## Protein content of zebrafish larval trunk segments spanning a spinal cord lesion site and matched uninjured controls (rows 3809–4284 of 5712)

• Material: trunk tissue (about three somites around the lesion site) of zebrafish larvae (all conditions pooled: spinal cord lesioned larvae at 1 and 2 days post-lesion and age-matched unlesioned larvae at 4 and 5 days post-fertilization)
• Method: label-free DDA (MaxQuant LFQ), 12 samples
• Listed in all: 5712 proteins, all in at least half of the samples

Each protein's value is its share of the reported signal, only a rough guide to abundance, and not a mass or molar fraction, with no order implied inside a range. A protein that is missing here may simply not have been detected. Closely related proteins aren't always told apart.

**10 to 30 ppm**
• A0A0G2KQI8, Dystonin
• A0A2R8QNC7, Uncharacterized protein
• aatf, Apoptosis-antagonizing transcription factor
• abcc3, ATP-binding cassette, sub-family C (CFTR/MRP), member 3
• abcc9, ATP-binding cassette, sub-family C (CFTR/MRP), member 9
• abhd11, sn-1-specific diacylglycerol lipase ABHD11
• acad11, Acyl-CoA dehydrogenase family, member 11
• acbd3, Acyl-Coenzyme A-binding domain-containing 3
• acot7, Acyl-CoA thioesterase 7
• acss3, Acyl-CoA synthetase short chain family member 3
• acta1, Acta1 protein
• actc1a, Actin alpha cardiac muscle 1a
• actr2b, Actin-related protein 2-B
• adisspb, Adipose-secreted signaling protein
• agxt2, Alanine--glyoxylate aminotransferase 2
• aim1a, Crystallin beta-gamma domain-containing 1a
• ak4, Adenylate kinase 4, mitochondrial
• akap13, A-kinase-anchoring protein 13
• aktip, AKT-interacting protein
• aldh3b1, Aldehyde dehydrogenase
• alpl, Alkaline phosphatase
• ankhd1, Ankyrin repeat and KH domain-containing 1
• antxr2a, Anthrax toxin receptor
• anxa13l, Annexin
• ap1g1, AP-1 complex subunit gamma
• ap3m1, AP-3 complex subunit mu-1
• apeh, Acylaminoacyl-peptide hydrolase
• aplp2, Amyloid beta (A4) precursor-like protein 2
• appl1, HESX homeobox 1
• aqr, Aquarius intron-binding spliceosomal factor
• arfgef1, ADP-ribosylation factor guanine nucleotide-exchange factor 1 (brefeldin A-inhibited)
• arhgap1, Rho GTPase-activating protein 1
• arid1aa, AT-rich interactive domain 1Aa (SWI-like)
• arih1, E3 ubiquitin-protein ligase arih1
• arl6, ADP-ribosylation factor-like protein 6
• armc1, Armadillo repeat-containing protein 1
• armh3, Armadillo-like helical domain-containing protein 3
• asap1a, ArfGAP with SH3 domain, ankyrin repeat and PH domain 1a
• ash2l, Ash2-like, histone lysine methyltransferase complex subunit
• aspg, Asparaginase homolog (S. cerevisiae)
• aspscr1, ASPSCR1 tether for SLC2A4, UBX domain-containing
• atp6ap1a, ATPase H+-transporting accessory protein 1a
• atp6ap1b, ATPase H+-transporting accessory protein 1b
• atxn2, Ataxin 2
• avl9, AVL9 homolog (S. cerevisiase)
• b2ml, Beta-2-microglobulin
• basp1, Brain acid soluble protein 1 homolog
• bcar1, BCAR1 scaffold protein, Cas family member
• bcs1l, Mitochondrial chaperone BCS1
• birc5a, Baculoviral IAP repeat-containing 5a
• bms1, BMS1 ribosome biogenesis factor
• brd4, Bromodomain-containing protein 4
• bysl, Bystin-like
• c7a, Complement component 7a
• ca5a, Carbonic anhydrase
• ca8, Carbonic anhydrase VIII
• cab39, Calcium-binding protein 39
• cadpsb, Ca2+-dependent activator protein for secretion b
• casp3b, Caspase 3, apoptosis-related cysteine peptidase b
• casp6, Caspase 6, apoptosis-related cysteine peptidase a
• cbx1b, Chromobox homolog 1b (HP1 beta homolog Drosophila)
• cc2d1b, Coiled-coil and C2 domain-containing 1B
• ccbl1, Kynurenine aminotransferase 1
• ccnk, Cyclin-K
• cdc42ep4b, CDC42 effector protein (Rho GTPase-binding) 4b
• cdc73, Cdc73 protein
• cdkn2aipnl, CDKN2A-interacting protein N-terminal-like
• cetn4, Centrin 4
• cfh, Complement factor H
• CH211-207O15.3-001, Novel protein
• chd2, Chromodomain helicase DNA-binding protein 2
• chid1, Chitinase domain-containing protein 1
• chmp1a, Charged multivesicular body protein 1a
• chrnd, Acetylcholine receptor delta subunit
• chrne, Cholinergic receptor, nicotinic, epsilon
• ciao1, Probable cytosolic iron-sulfur protein assembly protein ciao1
• cirh1a, Cirrhosis, autosomal recessive 1A (Cirhin)
• ciz1a, Cdkn1a-interacting zinc finger protein 1a
• clica, Chloride intracellular channel 3
• clpb, ClpB homolog, mitochondrial AAA ATPase chaperonin
• cnsta, Consortin, connexin sorting protein a
• cobl, Protein cordon-bleu
• cog2, Component of oligomeric golgi complex 2
• col28a2b, Collagen, type XXVIII, alpha 2b
• commd7, COMM domain-containing 7
• cops9, COP9 signalosome complex subunit 9
• coq3, Ubiquinone biosynthesis O-methyltransferase, mitochondrial
• coq9, Ubiquinone biosynthesis protein
• coro7, Coronin
• cpa5, Carboxypeptidase A5
• cratb, Carnitine O-acetyltransferase b
• crfb2, cytokine receptor family member B2
• crnkl1, Crooked neck pre-mRNA-splicing factor 1
• crot, Carnitine O-octanoyltransferase
• ctdspl2a, CTD small phosphatase-like protein 2-A
• ctsl.1, Cathepsin L.1
• cubn, Cubilin (intrinsic factor-cobalamin receptor)
• cul2, Cullin 2
• cwf19l1, CWF19-like protein 1
• cyp27a7, Cytochrome P450, family 27, subfamily A, polypeptide 7
• cyp2aa2, Cytochrome P450, family 2, subfamily AA, polypeptide 1
• dao.2, D-amino-acid oxidase, tandem duplicate 2
• dapk3, Death-associated protein kinase 3
• dcun1d2a, DCN1-like protein
• dcxr, Dicarbonyl/L-xylulose reductase
• ddx10, RNA helicase
• ddx24, DEAD (Asp-Glu-Ala-Asp) box helicase 24
• ddx27, DEAD (Asp-Glu-Ala-Asp) box polypeptide 27
• ddx54, ATP-dependent RNA helicase
• dhps, Deoxyhypusine synthase
• dhrs11a, Dehydrogenase/reductase (SDR family) member 11a
• dhrs2, Dehydrogenase/reductase (SDR family) member 4
• dhx37, DEAH (Asp-Glu-Ala-His) box polypeptide 37
• dido1, Death inducer-obliterator 1
• dnah12, Uncharacterized protein
• dnajc10, DnaJ (Hsp40) homolog, subfamily C, member 10
• dnajc3a, DnaJ (Hsp40) homolog, subfamily C, member 3
• dnase2, Deoxyribonuclease II, lysosomal
• dnmt3ba, DNA (cytosine-5-)-methyltransferase 3 beta, duplicate a
• dnph1, 5-hydroxymethyl-dUMP N-hydrolase
• dock5, Dedicator of cytokinesis 5
• dock8, Dedicator of cytokinesis 8
• dpysl4, Dihydropyrimidinase-like 4
• dtymk, Thymidylate kinase
• echdc2, Enoyl CoA hydratase domain-containing 2
• eef1akmt1, EEF1A lysine methyltransferase 1
• ehbp1l1a, EH domain-binding protein 1-like 1a
• ehd4, EH-domain-containing 4
• eif4e2, Eukaryotic translation initiation factor 4E class II 2A
• eif4eb, Eukaryotic translation initiation factor 4eb
• eif4ebp1, Eukaryotic translation initiation factor 4E-binding protein 1
• elmo3, Engulfment and cell motility 3
• emc8, Cox4 neighbor
• endog, Endonuclease
• enpep, Aminopeptidase
• epn1b, Uncharacterized protein LOC792915
• ero1lb, Endoplasmic reticulum oxidoreductase beta
• esrp1, Epithelial splicing regulatory protein 1
• exoc2, Exocyst complex component 2
• f3a, Coagulation factor IIIa
• faah2b, Fatty-acid amide hydrolase 2-B
• fabp2, Fabp2 protein
• fam177a1, Family with sequence similarity 177 member A1
• fam49ba, Family with sequence similarity 49 member Ba
• fam49bb, Family with sequence similarity 49 member Bb
• fam96b, Cytosolic iron-sulfur assembly component 2B
• farp2, FERM, RhoGEF and pleckstrin domain protein 2
• fcho2, F-BAR domain only protein 2
• fdps, Farnesyl diphosphate synthase (farnesyl pyrophosphate synthetase, dimethylallyltranstransferase, geranyltranstransferase)
• fdx2, Ferredoxin-2, mitochondrial
• fhod3a, Formin homology 2 domain-containing 3a
• fkbp14, Peptidylprolyl isomerase
• fnbp4, Formin-binding protein 4
• fras1, Fraser extracellular matrix complex subunit 1
• gabarapa, GABA(A) receptor-associated protein b
• gabarapl2, GABA(A) receptor-associated protein-like 2
• gatad2ab, GATA zinc finger domain-containing 2Ab
• gatc, Glutamyl-tRNA(Gln) amidotransferase subunit C, mitochondrial
• gba2, Non-lysosomal glucosylceramidase
• gbgt1l4, Globoside alpha-1,3-N-acetylgalactosaminyltransferase 1,-like 4
• gc, GC vitamin D-binding protein
• gipc2, GAIP c-terminus interacting protein 2
• gltp, Glycolipid transfer protein
• glulb, Glutamine synthetase
• gna14, Guanine nucleotide-binding protein (G protein), alpha 14
• gnpnat1, Glucosamine 6-phosphate N-acetyltransferase
• gopc, Golgi-associated PDZ and coiled-coil motif-containing
• gosr1, Golgi SNAP receptor complex member 1
• gpc4, Glypican 4
• gpcpd1, Glycerophosphocholine phosphodiesterase 1
• gpx4a, Glutathione peroxidase
• gripap1, GRIP1-associated protein 1
• gss, Glutathione synthetase
• guk1a, Guanylate kinase 1a
• h2afy, Core histone macro-H2A
• haao, 3-hydroxyanthranilate 3,4-dioxygenase
• hbs1l, HBS1-like translational GTPase
• hdac10, Polyamine deacetylase HDAC10
• hdhd2, Haloacid dehalogenase-like hydrolase domain-containing protein 2
• heatr5b, HEAT repeat-containing 5B
• hm13, Histocompatibility (minor) 13
• hmbsa, Hydroxymethylbilane synthase a
• hmox2a, Heme oxygenase 2a
• hnmt, Histamine N-methyltransferase
• hnrnph1, Heterogeneous nuclear ribonucleoprotein H1
• hspb11, Heat shock protein beta-11
• htatsf1, HIV-1 Tat-specific factor 1
• ifrd2, Interferon-related developmental regulator 2
• iglon5, IgLON family member 5 precursor
• insrb, Tyrosine-protein kinase receptor
• ints5, Integrator complex subunit 5
• isoc1, Isochorismatase domain-containing protein 1
• itga5, Integrin alpha5
• kank2, KN motif and ankyrin repeat domain-containing protein 2
• kdelc2, Protein O-glucosyltransferase 3
• kidins220a, Kinase D-interacting substrate 220a
• kif1aa, Kinesin family member 1Aa
• kif5ab, Kinesin-like protein
• kpna1, Karyopherin alpha 1 (importin alpha 5)
• lactb, Lactamase, beta
• lactb2, Endoribonuclease LACTB2
• ldlra, Low density lipoprotein receptor a
• lmf2a, Lipase maturation factor
• LOC100001297, Coiled-coil and C2 domain containing 1A
• LOC100330539, Zinc finger protein 318
• LOC100332172, Tetratricopeptide repeat domain 37
• LOC100333837, Collagen, type XXI, alpha 1
• LOC100537556, RRM domain-containing protein
• LOC103909931, Uncharacterized protein
• LOC561451, Proline rich coiled-coil 2B
• LOC563448, Similar to ATP-dependent RNA helicase DDX19B (DEAD box protein 19B) (DEAD box RNA helicase DEAD5)
• LOC797620, Ig-like domain-containing protein
• lpgat1, Lysophosphatidylglycerol acyltransferase 1
• lrrc20, Leucine-rich repeat-containing 20
• lrrc47, Leucine-rich repeat-containing 47
• lrrc57, Leucine-rich repeat-containing protein 57
• lsm14aa, LSM14 homolog A (SCD6, S. cerevisiae)
• luzp1, Leucine zipper protein 1
• mak16, Protein MAK16 homolog
• map2k1, Mitogen-activated protein kinase kinase 1
• map3k4, Mitogen-activated protein kinase kinase kinase 4
• map7d3, MAP7 domain-containing 3
• mcfd2, Mcfd2 protein
• mfn1b, Mitofusin 1b
• mia2, MIA SH3 domain ER export factor 2
• micu2, Mitochondrial calcium uptake 2
• morc2, MORC family CW-type zinc finger 2
• morf4l1, Mortality factor 4-like 1
• mospd2, Motile sperm domain-containing 2
• mrc2, Mannose receptor, C type 2
• mrpl10, Large ribosomal subunit protein uL10m
• mrpl18, Mitochondrial ribosomal protein L18
• mrpl21, Mitochondrial ribosomal protein L21
• mrpl39, Mitochondrial ribosomal protein L39
• mrpl53, Mitochondrial ribosomal protein L53
• mrps21, Mitochondrial ribosomal protein S21
• msra, Methionine sulfoxide reductase A
• mt-atp8, ATP synthase F(0) complex subunit 8
• mt-nd2, NADH-ubiquinone oxidoreductase chain 2
• mta1, Metastasis-associated 1
• mtx1b, Metaxin
• mycbp, MYC-binding protein
• myh14, Myosin, heavy chain 14, non-muscle
• myl9a, Myosin, light chain 9a, regulatory
• myo5aa, Myosin VAa
• naa20, N-alpha-acetyltransferase 20
• naa35, N-alpha-acetyltransferase 35, NatC auxiliary subunit
• nagk, N-acetylglucosamine kinase
• nansb, N-acetylneuraminic acid synthase b
• ncbp2, Nuclear cap-binding protein subunit 2
• nck1b, Cytoplasmic protein
• necab2, N-terminal EF-hand calcium-binding protein 2
• necap2, NECAP endocytosis-associated 2
• ngdn, Neuroguidin
• nle1, Notchless homolog 1 (Drosophila)
• nlrx1, NLR family member X1
• nob1, RNA-binding protein NOB1
• noc2l, NOC2-like nucleolar-associated transcriptional repressor
• nol11, Nucleolar protein 11-like
• npm3, Nucleophosmin/nucleoplasmin, 3
• nrbp1, Nuclear receptor-binding protein 1
• nrcama, Neuronal cell adhesion molecule a
• nt5c2a, 5-nucleotidase, cytosolic IIa
• nup107, Nuclear pore complex protein
• nup133, Nuclear pore complex protein Nup133
• nup35, Nucleoporin NUP35
• nup43, Nucleoporin 43
• nup85, Nuclear pore complex protein Nup85
• osbpl2b, Oxysterol-binding protein
• pacsin1a, Protein kinase C and casein kinase substrate in neurons 1a
• paf1, RNA polymerase II-associated factor 1 homolog
• pag1, Phosphoprotein membrane anchor with glycosphingolipid microdomains 1
• papss2a, 3-phosphoadenosine 5-phosphosulfate synthase 2a
• parp2, Poly [ADP-ribose] polymerase
• pawr, PRKC, apoptosis, WT1, regulator
• pcdh2g20, Protocadherin 2 gamma 17
• pcp4a, Pcp4a
• pctp, Phosphatidylcholine transfer protein
• pdap1b, Pdgfa-associated protein 1b
• pdk1, Protein-serine/threonine kinase
• pdk4, Protein-serine/threonine kinase
• pdpk1b, 3-phosphoinositide-dependent protein kinase 1b
• pdzk1, PDZ domain-containing 1
• pkn2, Serine/threonine-protein kinase N2
• plcl1, Phosphoinositide phospholipase C
• plekha5, Pleckstrin homology domain-containing, family A member 5
• plekha6, Pleckstrin homology domain-containing, family A member 6
• pofut1, Protein O-fucosyltransferase 1
• pofut2, Protein O-fucosyltransferase 2
• polr1c, RNA polymerase I and III subunit C
• polr2g, DNA-directed RNA polymerase II subunit RPB7
• polr3a, DNA-directed RNA polymerase subunit
• polr3c, DNA-directed RNA polymerase III subunit RPC3
• ppcs, Phosphopantothenoylcysteine synthetase
• ppip5k1, Inositol hexakisphosphate and diphosphoinositol-pentakisphosphate kinase
• ppp1r37, Protein phosphatase 1 regulatory subunit 37
• ppp4r2b, Serine/threonine-protein phosphatase 4 regulatory subunit 2-B
• ppwd1, Peptidylprolyl isomerase domain and WD repeat-containing 1
• prkacbb, Protein kinase, cAMP-dependent, catalytic, beta
• prkag1, Protein kinase, AMP-activated, gamma 1 non-catalytic subunit
• prodha, Proline dehydrogenase
• prpf31, U4/U6 small nuclear ribonucleoprotein Prp31
• prr36a, Mucin-4
• prxl2a, Peroxiredoxin-like 2A
• ptbp1b, Polypyrimidine tract-binding protein 1b
• ptbp2b, Polypyrimidine tract-binding protein 2b
• ptgr2, Prostaglandin reductase 2
• ptk2ab, Protein tyrosine kinase 2ab
• pum1, Pumilio RNA-binding family member 1
• pwp2h, PWP2 small subunit processome component
• qdprb1, Qdprb1 protein
• qrsl1, Glutamyl-tRNA(Gln) amidotransferase subunit A, mitochondrial
• rab18a, RAB18A, member RAS oncogene family
• rab25a, Novel protein similar to vertebrate RAB25, member RAS oncogene family (RAB25)
• rab3ip, RAB3A-interacting protein (rabin3)
• rab43, ISY1-splicing factor homolog
• rab4a, Ras-related protein Rab-4A
• rabggtb, Rab geranylgeranyltransferase subunit beta
• rabl6b, RAB, member RAS oncogene family-like 6b
• rae1, mRNA export factor
• rap2b, RAP2B, member of RAS oncogene family
• rasa1a, RAS p21 protein activator (GTPase-activating protein) 1a
• rbm12b, RNA-binding motif protein 12B
• rbm28, RNA-binding motif protein 28
• rcor1, REST corepressor 1
• rel, V-rel avian reticuloendotheliosis viral oncogene homolog
• rfc5, Replication factor C (activator 1) 5
• rgn, Regucalcin
• ric8b, Chaperone Ric-8B
• rnf2, E3 ubiquitin-protein ligase RING2
• rnmt, mRNA cap guanine-N(7) methyltransferase
• rras2, RAS-related 2
• rrm2, Ribonucleoside-diphosphate reductase subunit M2
• rrp12, Ribosomal RNA-processing 12 homolog
• rrp9, Ribosomal RNA-processing 9, U3 small nucleolar RNA-binding protein
• rtf1, RTF1 homolog, Paf1/RNA polymerase II complex component
• rwdd, RWD domain-containing 4
• scg3, Secretogranin-3
• scn4ba, Scn4ba protein
• sel1l, SEL1L adaptor subunit of ERAD E3 ubiquitin ligase
• selenoj, Selenoprotein J
• sephs3, Selenide, water dikinase 3
• sept12, Septin 12
• sept15, Septin 15
• serpind1, Serpin peptidase inhibitor, clade D (heparin cofactor), member 1
• sgcg, Sarcoglycan, gamma
• sh3gl2b, SH3 domain-containing GRB2-like 2b, endophilin A1
• sh3glb2b, SH3-domain GRB2-like endophilin B2b
• si:ch1073-112i17.1, RAB27B, member RAS oncogene family
• si:ch1073-398f15.1, Cardiomyopathy-associated protein 5
• si:ch1073-89b12.1, EPS8-like 2
• si:ch211-103a14.2, AMP deaminase
• si:ch211-105d11.2, Uncharacterized protein C18orf19 homolog A
• si:ch211-133j6.3, Keratin 18a, tandem duplicate 2
• si:ch211-133n4.5, non-specific serine/threonine protein kinase
• si:ch211-13c6.2, Si:ch211-13c6.2
• si:ch211-157c3.4, LITAF domain-containing protein isoform X1
• si:ch211-165e15.1
• si:ch211-175m2.5, Si:ch211-175m2.5
• si:ch211-196f2.3
• si:ch211-202f3.3, Si:ch211-202f3.3
• si:ch211-216l23.2
• si:ch211-217k17.9
• si:ch211-251f6.6, Fish-egg lectin-like isoform X1
• si:dkey-118j18.1, Si:dkey-118j18.1
• si:dkey-121j17.5, Si:dkey-121j17.5
• si:dkey-16p21.8, Si:dkey-16p21.8
• si:dkey-17e16.10, Si:dkey-17e16.10
• si:dkey-1j5.4, Si:dkey-1j5.4
• si:dkey-1k23.3, Si:dkey-1k23.3
• si:dkey-21e2.13, Si:dkey-21e2.13
• si:dkey-23k10.5, Si:dkey-23k10.5
• si:dkey-240h12.4, Si:dkey-240h12.4
• si:dkey-245n4.2, Si:dkey-245n4.2
• si:dkey-250d21.1, Si:dkey-250d21.1
• si:dkey-27b3.2, Si:dkey-27b3.2
• si:dkey-29m1.2, Si:dkey-29m1.2
• si:dkey-34l15.1, Rhodanese domain-containing protein
• si:dkey-67c22.2, Si:dkey-67c22.2
• si:dkey-77a20.5, Microtubule-associated protein
• si:dkey-98f17.5, Si:dkey-98f17.5
• si:dkey-9l20.3, Si:dkey-9l20.3
• si:dkeyp-110e4.6, Phospholipase D family, member 7
• si:dkeyp-73b11.8, Si:dkeyp-73b11.8
• si:dkeyp-77c8.4, Si:dkeyp-77c8.4
• slc25a21, Solute carrier family 25 member 21
• slc27a1a, Solute carrier family 27 member 1a
• slc2a1b, Solute carrier family 2 member 1b
• slc30a9, Proton-coupled zinc antiporter SLC30A9, mitochondrial
• slit3, Slit homolog 3 (Drosophila)
• slu7, Pre-mRNA-splicing factor SLU7
• smad3b, Mothers against decapentaplegic homolog
• smap, Small acidic protein
• smc4, Structural maintenance of chromosomes protein
• smek1, Serine/threonine-protein phosphatase 4 regulatory subunit 3
• snap91a, Synaptosome-associated protein 91a
• sorbs1, Sorbin and SH3 domain-containing 1
• sorbs2b, Sorbin and SH3 domain-containing 2b
• spryd4, SPRY domain-containing 4
• srfa, Serum response factor b
• srpk1b, SRSF protein kinase 1b
• srsf9, Serine and arginine-rich-splicing factor 9
• ssbp1, Single-stranded DNA-binding protein, mitochondrial
• stag2a, Stromal antigen 2a
• stag2b, Stromal antigen 2b
• stmn1b, Stathmin
• sugp1, SURP and G patch domain-containing 1
• suox, Sulfite oxidase
• svila, Supervillin a
• syap1, Synapse-associated protein 1
• syn1, Synapsin I
• sypa, Synaptophysin a
• tacc1, Transforming, acidic coiled-coil-containing protein 1
• tbc1d5, TBC1 domain family, member 5
• tbl3, Transducin beta-like 3
• tcea3, Transcription elongation factor A (SII), 3
• tead3b, TEA domain family member 3 b
• timm50, Mitochondrial import inner membrane translocase subunit TIM50
• tm9sf4, Transmembrane 9 superfamily member
• tmed3, Transmembrane emp24 protein transport domain containing 3
• tmem182a, Transmembrane protein 182
• tnfaip8l2b, Tumor necrosis factor, alpha-induced protein 8-like protein 2 B
• tnika, TRAF2 and NCK-interacting kinase a
• tollip, Toll-interacting protein
• tox4a, TOX high mobility group box family member 4 a
• tp53bp1, Tumor protein p53-binding protein, 1
• tprkb, EKC/KEOPS complex subunit TPRKB
• trappc2, Trafficking protein particle complex subunit 2
• trip11, Thyroid hormone receptor interactor 11
• trir, Telomerase RNA component-interacting RNase
• tsc22d1, TSC22 domain family, member 1
• tsnax, Translin-associated factor X
• tusc5a, Trafficking regulator of GLUT4 (SLC2A4) 1a
• txndc9, Thioredoxin domain-containing 9
• uba3, NEDD8-activating enzyme E1 catalytic subunit
• ube2g1a, Ubiquitin-conjugating enzyme E2G 1a (UBC7 homolog, yeast)
• ube2g1b, Ube2g1 protein
• ube2g2, Ubiquitin-conjugating enzyme E2G 2 (UBC7 homolog, yeast)
• ube4b, Ubiquitination factor E4B, UFD2 homolog (S. cerevisiae)
• ubfd1, Ubiquitin family domain-containing 1
• ubl7b, Ubiquitin-like 7b (bone marrow stromal cell-derived)
• uqcr10, Ubiquinol-cytochrome c reductase, complex III subunit X
• usp19, Ubiquitin-specific peptidase 19
• usp2a, Ubiquitin carboxyl-terminal hydrolase
• utp3, UTP3 small subunit processome component
• vac14, Protein VAC14 homolog
• vamp5, Vesicle-associated membrane protein 5
• vangl2, Vang-like protein 2
• vimp, Selenoprotein S
• vps36, Vacuolar protein-sorting-associated protein 36
• vps45, Vacuolar protein sorting 45 homolog
• vtg7, Vitellogenin 7
• vti1b, Vesicle transport through interaction with t-SNAREs 1B
• vtna, Vitronectin a
• wdfy1, WD repeat and FYVE domain-containing 1
• wdr11, WD repeat-containing protein 11
• wdr75, WD repeat-containing protein 75
• wtap, Pre-mRNA-splicing regulator WTAP
• wu:fe01c10, Lysine (K)-specific demethylase 3B
• xpo7, Exportin 7
• yap1, Transcriptional coactivator YAP1
• yme1l1b, YME1-like 1b
• zc2hc1a, Zinc finger C2HC domain-containing protein 1A
• zc3h11a, Zinc finger CCCH-type-containing 11A
• zgc:101569
• zgc:112496
• zgc:153675, Zgc:153675
• zgc:158387, Microsomal glutathione S-transferase 3b
• zgc:162698, Zgc:162698
• zgc:174642
• zgc:195081, Urotensin-2 receptor 2
• zgc:66350, Glutathione S-transferase theta 2
• zgc:66433
• zgc:91909, RAB7b, member RAS oncogene family
• zgc:92313
• zw10, Zw10 kinetochore protein